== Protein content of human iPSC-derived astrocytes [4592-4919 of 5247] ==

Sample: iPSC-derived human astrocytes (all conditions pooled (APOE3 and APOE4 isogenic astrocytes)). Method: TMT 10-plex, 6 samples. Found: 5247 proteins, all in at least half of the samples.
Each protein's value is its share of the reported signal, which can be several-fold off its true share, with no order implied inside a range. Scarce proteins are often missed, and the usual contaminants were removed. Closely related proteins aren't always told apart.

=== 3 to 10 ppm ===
* ABHD14B Putative protein-lysine deacylase ABHD14B
* ABHD17B Alpha/beta hydrolase domain-containing protein 17B
* ACY1 Aminoacylase-1
* ADA Adenosine deaminase
* ADHFE1 Hydroxyacid-oxoacid transhydrogenase, mitochondrial
* ALAD Delta-aminolevulinic acid dehydratase
* ANAPC7 Anaphase-promoting complex subunit 7
* ANKS1A Ankyrin repeat and SAM domain-containing protein 1A
* APBB1 Amyloid beta precursor protein binding family B member 1
* ARHGAP21 Rho GTPase-activating protein 21
* ATP13A2 Polyamine-transporting ATPase 13A2
* B4GALT4 Beta-1,4-galactosyltransferase 4
* B4GAT1 Beta-1,4-glucuronyltransferase 1
* BBOX1 Gamma-butyrobetaine dioxygenase
* BCAN Brevican core protein
* BYSL Bystin
* C11orf54 Ester hydrolase C11orf54
* C15orf40 UPF0235 protein C15orf40
* C2CD2L Phospholipid transfer protein C2CD2L
* C2orf49 Ashwin
* CALCOCO1 Calcium-binding and coiled-coil domain-containing protein 1
* CCDC150 Coiled-coil domain-containing protein 150
* CEMIP Cell migration-inducing and hyaluronan-binding protein
* CENPF Centromere protein F
* CES2 Cocaine esterase
* CHUK Inhibitor of nuclear factor kappa-B kinase subunit alpha
* CLSTN1 Calsyntenin-1
* COMTD1 Catechol O-methyltransferase domain-containing protein 1
* CPM Carboxypeptidase M
* CUL4A Cullin-4A
* CYRIA CYFIP-related Rac1 interactor A
* DCHS1 Protocadherin-16
* DDI2 Protein DDI1 homolog 2
* DDX31 ATP-dependent DNA helicase DDX31
* DENND5A DENN domain-containing protein 5A
* DGCR8 Microprocessor complex subunit DGCR8
* DHX33 ATP-dependent RNA helicase DHX33
* DICER1 Endoribonuclease Dicer
* DOCK10 Dedicator of cytokinesis protein 10
* DOHH Deoxyhypusine hydroxylase
* DOP1B Protein DOP1B
* DYNC2LI1 Cytoplasmic dynein 2 light intermediate chain 1
* ECM2 Extracellular matrix protein 2
* EIF2AK3 Eukaryotic translation initiation factor 2-alpha kinase 3
* EPHB3 Ephrin type-B receptor 3
* FAM210A Protein FAM210A
* FAM219A Protein FAM219A
* FCHO2 F-BAR domain only protein 2
* FOXRED2 FAD-dependent oxidoreductase domain-containing protein 2
* GALK2 N-acetylgalactosamine kinase
* GLA Alpha-galactosidase A
* GRIK2 Glutamate receptor ionotropic, kainate 2
* GUSB Beta-glucuronidase
* HACE1 E3 ubiquitin-protein ligase HACE1
* HDDC2 5'-deoxynucleotidase HDDC2
* IFT122 Intraflagellar transport protein 122 homolog
* IFT140 Intraflagellar transport protein 140 homolog
* IFT80/TRIM59 Intraflagellar transport protein 80 homolog
* IGSF1 Immunoglobulin superfamily member 1
* IMP3 U3 small nucleolar ribonucleoprotein protein IMP3
* INTS15 Integrator complex subunit 15
* IP6K1 Inositol hexakisphosphate kinase 1
* IPO11 Importin-11
* IRF2BP1 Interferon regulatory factor 2-binding protein 1
* KANK1 KN motif and ankyrin repeat domain-containing protein 1
* KDELR1 ER lumen protein-retaining receptor 1
* KIAA0319L Dyslexia-associated protein KIAA0319-like protein
* KIF3A Kinesin-like protein KIF3A
* KRI1 Protein KRI1 homolog
* LANCL2 LanC-like protein 2
* LDLRAP1 Low density lipoprotein receptor adapter protein 1
* LMF1 Lipase maturation factor 1
* LRCH2 Leucine-rich repeat and calponin homology domain-containing protein 2
* LRWD1 Leucine-rich repeat and WD repeat-containing protein 1
* LYSMD3 LysM and putative peptidoglycan-binding domain-containing protein 3
* MCC Colorectal mutant cancer protein
* MIEF2 Mitochondrial dynamics protein MID49
* MRFAP1 MORF4 family-associated protein 1
* MYCBP2 E3 ubiquitin-protein ligase MYCBP2
* NCAPD3 Condensin-2 complex subunit D3
* NCBP2AS2 Protein NCBP2AS2
* NCDN Neurochondrin
* NCKIPSD NCK-interacting protein with SH3 domain
* NIF3L1 NIF3-like protein 1
* NINJ1 Ninjurin-1
* NLGN1 Neuroligin-1
* NOTCH1 Neurogenic locus notch homolog protein 1
* NXN Nucleoredoxin
* PALMD Palmdelphin
* PCDH17 Protocadherin-17
* PCDHA4 Protocadherin alpha-4
* PIK3CA Phosphatidylinositol 4,5-bisphosphate 3-kinase catalytic subunit alpha isoform
* PKN1 Serine/threonine-protein kinase N1
* POMK Protein O-mannose kinase
* PPP1R14B Protein phosphatase 1 regulatory subunit 14B
* PPP1R9A Neurabin-1
* PPP6R2 Serine/threonine-protein phosphatase 6 regulatory subunit 2
* PRC1 Protein regulator of cytokinesis 1
* PRR36 Proline-rich protein 36
* PTPN13 Tyrosine-protein phosphatase non-receptor type 13
* PYCR3 Pyrroline-5-carboxylate reductase 3
* RBBP5 Retinoblastoma-binding protein 5
* RBM23 Probable RNA-binding protein 23
* RELA Transcription factor p65
* RGS12 Regulator of G-protein signaling 12
* RPAP1 RNA polymerase II-associated protein 1
* RXRB Retinoic acid receptor RXR-beta
* SAMD1 Sterile alpha motif domain-containing protein 1
* SAP30 Histone deacetylase complex subunit SAP30
* SCAF4 SR-related and CTD-associated factor 4
* SCOC Short coiled-coil protein
* SCRG1 Scrapie-responsive protein 1
* SCRN2 Secernin-2
* SDHC Succinate dehydrogenase cytochrome b560 subunit, mitochondrial
* SETD9 SET domain-containing protein 9
* SGPP1 Sphingosine-1-phosphate phosphatase 1
* SH3BGRL3 SH3 domain-binding glutamic acid-rich-like protein 3
* SHROOM2 Protein Shroom2
* SIKE1 Suppressor of IKBKE 1
* SIRPA/SIRPB1 Tyrosine-protein phosphatase non-receptor type substrate 1
* SMAD4 Mothers against decapentaplegic homolog 4
* SMARCAD1 SWI/SNF-related matrix-associated actin-dependent regulator of chromatin subfamily A containing DEAD/H box 1
* SMPD2 Sphingomyelin phosphodiesterase 2
* SMPDL3A Cyclic GMP-AMP phosphodiesterase SMPDL3A
* SNX16 Sorting nexin-16
* SPATS2 Spermatogenesis-associated serine-rich protein 2
* SPHK2 Sphingosine kinase 2
* SPPL2A Signal peptide peptidase-like 2A
* STIM2 Stromal interaction molecule 2
* TAF1 Transcription initiation factor TFIID subunit 1
* TAF5 Transcription initiation factor TFIID subunit 5
* TATDN1 Deoxyribonuclease TATDN1
* TBC1D17 TBC1 domain family member 17
* TIA1 Cytotoxic granule associated RNA binding protein TIA1
* TIMM22 Mitochondrial import inner membrane translocase subunit Tim22
* TMEM68 DGAT1/2-independent enzyme synthesizing storage lipids
* TOM1L1 TOM1-like protein 1
* TRAPPC10 Trafficking protein particle complex subunit 10
* TRIM21 E3 ubiquitin-protein ligase TRIM21
* TRIM32 E3 ubiquitin-protein ligase TRIM32
* TRIP10 Cdc42-interacting protein 4
* TRIP13 Pachytene checkpoint protein 2 homolog
* TRIP6 Thyroid receptor-interacting protein 6
* TUBGCP6 Gamma-tubulin complex component 6
* UBE3A Ubiquitin-protein ligase E3A
* UBR1 E3 ubiquitin-protein ligase UBR1
* UBR5 E3 ubiquitin-protein ligase UBR5
* UNC13B Protein unc-13 homolog B
* VMA22 Vacuolar ATPase assembly protein VMA22
* VPS8 Vacuolar protein sorting-associated protein 8 homolog
* WASHC2C WASH complex subunit 2C
* WDFY3 WD repeat and FYVE domain-containing protein 3
* WDR74 WD repeat-containing protein 74
* XPO4 Exportin-4
* XRN1 5'-3' exoribonuclease 1
* ZC3H12B/ZC3H12A Probable ribonuclease ZC3H12B
* ZMYM2 Zinc finger MYM-type protein 2
* ZNF48 Zinc finger protein 48
* ZNF532 Zinc finger protein 532
* ZNF830 Zinc finger protein 830

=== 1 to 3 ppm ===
* AKAP8 A-kinase anchor protein 8
* ALS2 Alsin
* ANKIB1 Ankyrin repeat and IBR domain-containing protein 1
* ANKRD11/ANKRD12 Ankyrin repeat domain-containing protein 11
* APPL1 DCC-interacting protein 13-alpha
* ATP1A3 Sodium/potassium-transporting ATPase subunit alpha-3
* ATP6V0A2 V-type proton ATPase 116 kDa subunit a 2
* BBS7 BBSome complex member BBS7
* BCL10 B-cell lymphoma/leukemia 10
* BICD2 Protein bicaudal D homolog 2
* BOK Bcl-2-related ovarian killer protein
* BRAF Serine/threonine-protein kinase B-raf
* C1GALT1C1 C1GALT1-specific chaperone 1
* CA13 Carbonic anhydrase 13
* CBARP Voltage-dependent calcium channel beta subunit-associated regulatory protein
* CCDC9 Coiled-coil domain-containing protein 9
* CCDC9B Coiled-coil domain-containing protein 9B
* CHI3L1 Chitinase-3-like protein 1
* CHPF Chondroitin sulfate synthase 2
* CHST12 Carbohydrate sulfotransferase 12
* CHST6 Carbohydrate sulfotransferase 6
* CHST7 Carbohydrate sulfotransferase 7
* CIT Citron Rho-interacting kinase
* CLEC18A/CLEC18C/CLEC18B C-type lectin domain family 18 member A
* COG8 Conserved oligomeric Golgi complex subunit 8
* COQ6 Ubiquinone biosynthesis monooxygenase COQ6, mitochondrial
* CRABP1 Cellular retinoic acid-binding protein 1
* CWC22 Pre-mRNA-splicing factor CWC22 homolog
* CYP1B1 Cytochrome P450 1B1
* DCUN1D1 DCN1-like protein 1
* DDHD2 Triacylglycerol hydrolase DDHD2
* DEGS1 Sphingolipid delta(4)-desaturase DES1
* DNAJC17 DnaJ homolog subfamily C member 17
* DNM3 Dynamin-3
* ERCC2 General transcription and DNA repair factor IIH helicase subunit XPD
* ERO1B ERO1-like protein beta
* ESPN Espin
* FAH Fumarylacetoacetase
* FBXL20 F-box/LRR-repeat protein 20
* FHIT Bis(5'-adenosyl)-triphosphatase
* FKBP5 Peptidyl-prolyl cis-trans isomerase FKBP5
* FRAS1 Extracellular matrix organizing protein FRAS1
* FRMD8 FERM domain-containing protein 8
* GALNT10 Polypeptide N-acetylgalactosaminyltransferase 10
* GATAD2A Transcriptional repressor p66-alpha
* GCC1 GRIP and coiled-coil domain-containing protein 1
* GET4 Golgi to ER traffic protein 4 homolog
* GHDC GH3 domain-containing protein
* GNAQ Guanine nucleotide-binding protein G(q) subunit alpha
* GNPDA2 Glucosamine-6-phosphate deaminase 2
* GNPTAB N-acetylglucosamine-1-phosphotransferase subunits alpha/beta
* GNPTG N-acetylglucosamine-1-phosphotransferase subunit gamma
* GPSM1 G-protein-signaling modulator 1
* HAUS1 HAUS augmin-like complex subunit 1
* HDAC3 Histone deacetylase 3
* HEBP2 Heme-binding protein 2
* HERC2 E3 ubiquitin-protein ligase HERC2
* INPP4B Inositol polyphosphate 4-phosphatase type II
* INTS1 Integrator complex subunit 1
* INTS6 Integrator complex subunit 6
* INTS7 Integrator complex subunit 7
* JAK1 Tyrosine-protein kinase JAK1
* KAT14 Cysteine-rich protein 2-binding protein
* KDM2A Lysine-specific demethylase 2A
* KIAA2013 Uncharacterized protein KIAA2013
* KIF21A Kinesin-like protein KIF21A
* LRP1B Low-density lipoprotein receptor-related protein 1B
* LRP2 Low-density lipoprotein receptor-related protein 2
* LSM14B Protein LSM14 homolog B
* LSM5 U6 snRNA-associated Sm-like protein LSm5
* LY6H Lymphocyte antigen 6H
* LZTS1 Leucine zipper putative tumor suppressor 1
* MAPK7 Mitogen-activated protein kinase 7
* MEMO1 Protein MEMO1
* METAP1D Methionine aminopeptidase 1D, mitochondrial
* MICAL1 [F-actin]-monooxygenase MICAL1
* MLH1 DNA mismatch repair protein Mlh1
* MNAT1 CDK-activating kinase assembly factor MAT1
* MOCS3 Adenylyltransferase and sulfurtransferase MOCS3
* MORF4L2 Mortality factor 4-like protein 2
* MTFP1 Mitochondrial fission process protein 1
* MTNAP1 Mitochondrial nucleoid-associated protein 1
* MUC1 Mucin-1
* NABP2/NABP1 SOSS complex subunit B1
* NCAPG Condensin complex subunit 3
* NDUFAF3 NADH dehydrogenase [ubiquinone] 1 alpha subcomplex assembly factor 3
* NFKB1 Nuclear factor NF-kappa-B p105 subunit
* NFXL1 NF-X1-type zinc finger protein NFXL1
* NLGN3 Neuroligin-3
* NOTCH3 Neurogenic locus notch homolog protein 3
* NUDT11/NUDT10 Diphosphoinositol polyphosphate phosphohydrolase 3-beta
* NUDT16 U8 snoRNA-decapping enzyme
* NUDT6 Nucleoside diphosphate-linked moiety X motif 6
* ORC3 Origin recognition complex subunit 3
* OSBPL5 Oxysterol-binding protein-related protein 5
* PANK4 4'-phosphopantetheine phosphatase
* PDCL3 Phosducin-like protein 3
* PDE3A cGMP-inhibited 3',5'-cyclic phosphodiesterase 3A
* PDE4DIP Myomegalin
* PDGFRB Platelet-derived growth factor receptor beta
* PEAK1 Inactive tyrosine-protein kinase PEAK1
* PEDS1 Plasmanylethanolamine desaturase 1
* PIP4K2A Phosphatidylinositol 5-phosphate 4-kinase type-2 alpha
* PLCG1 1-phosphatidylinositol 4,5-bisphosphate phosphodiesterase gamma-1
* PNKD Probable thioesterase PNKD
* PODXL2 Podocalyxin-like protein 2
* POLD1 DNA polymerase delta catalytic subunit
* PPP1R13L RelA-associated inhibitor
* PRKCD Protein kinase C delta type
* PRSS35 Inactive serine protease 35
* PTPN14 Tyrosine-protein phosphatase non-receptor type 14
* PTPN2 Tyrosine-protein phosphatase non-receptor type 2
* PTPRO/PTPRB Receptor-type tyrosine-protein phosphatase O
* PUS7 Pseudouridylate synthase 7 homolog
* RAB11FIP2 Rab11 family-interacting protein 2
* RAB11FIP5 Rab11 family-interacting protein 5
* RAB3C Ras-related protein Rab-3C
* RABEP2 Rab GTPase-binding effector protein 2
* RBSN Rabenosyn-5
* RNF214 RING finger protein 214
* ROR1 Inactive tyrosine-protein kinase transmembrane receptor ROR1
* RREB1 Ras-responsive element-binding protein 1
* RUFY2 RUN and FYVE domain-containing protein 2
* S100B Protein S100-B
* SCRN3 Secernin-3
* SEMA3C Semaphorin-3C
* SETX Probable helicase senataxin
* SFSWAP Splicing factor, suppressor of white-apricot homolog
* SFXN4 Sideroflexin-4
* SIK3 Serine/threonine-protein kinase SIK3
* SMAD5 Mothers against decapentaplegic homolog 5
* SORD Sorbitol dehydrogenase
* SOWAHC Ankyrin repeat domain-containing protein SOWAHC
* SPEG Striated muscle preferentially expressed protein kinase
* SRA1 Steroid receptor RNA activator 1
* SRPX2 Sushi repeat-containing protein SRPX2
* SRSF12 Serine/arginine-rich splicing factor 12
* SUOX Sulfite oxidase, mitochondrial
* SYNRG Synergin gamma
* TADA2B Transcriptional adapter 2-beta
* TAF6 Transcription initiation factor TFIID subunit 6
* TFE3/TFEB/MITF/… Transcription factor E3
* TIMMDC1 Complex I assembly factor TIMMDC1, mitochondrial
* TMEM163 Transmembrane protein 163
* TNRC18 Trinucleotide repeat-containing gene 18 protein
* TRAPPC13 Trafficking protein particle complex subunit 13
* TRIM47 E3 ubiquitin-protein ligase TRIM47
* TRMT1L tRNA (guanine(27)-N(2))-dimethyltransferase
* TSC1 Hamartin
* TSNAX Translin-associated protein X
* TTC17 Tetratricopeptide repeat protein 17
* TTF2 Transcription termination factor 2
* TTI2 TELO2-interacting protein 2
* TYSND1 Peroxisomal leader peptide-processing protease
* UBAC2 Ubiquitin-associated domain-containing protein 2
* UBE4B Ubiquitin conjugation factor E4 B
* UHRF2 E3 ubiquitin-protein ligase UHRF2
* URI1 Unconventional prefoldin RPB5 interactor 1
* USP34 Ubiquitin carboxyl-terminal hydrolase 34
* UTP18 U3 small nucleolar RNA-associated protein 18 homolog
* XYLT2 Xylosyltransferase 2
* YAP1 Transcriptional coactivator YAP1
* YEATS2 YEATS domain-containing protein 2
* YIPF6 Protein YIPF6
* ZBTB11 Zinc finger and BTB domain-containing protein 11
* ZNF219 Zinc finger protein 219
* ZNF618 Zinc finger protein 618
* ZYG11B Protein zyg-11 homolog B